**Activated RNA polymerase II transcriptional coactivator p15 (LOC107055444) in Gallus gallus [A0A1D5P521]**

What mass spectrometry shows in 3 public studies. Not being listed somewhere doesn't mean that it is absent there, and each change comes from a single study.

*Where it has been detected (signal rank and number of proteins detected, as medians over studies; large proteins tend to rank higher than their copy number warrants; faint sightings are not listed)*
- brain — #370 of 6300 (1 study)
- chondrogenic micromass culture — #410 of 5900 (1 study)
- embryonic fibroblasts — #730 of 2300 (1 study)

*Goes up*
- day 15 vs day 1 of chondrogenic culture [chondrogenic micromass cultures from chicken embryonic limb bud chondroprogenitor cells]: 1.6-fold (n=3)
- day 6 vs day 1 of chondrogenic culture [chondrogenic micromass cultures from chicken embryonic limb bud chondroprogenitor cells]: 1.5-fold (n=3)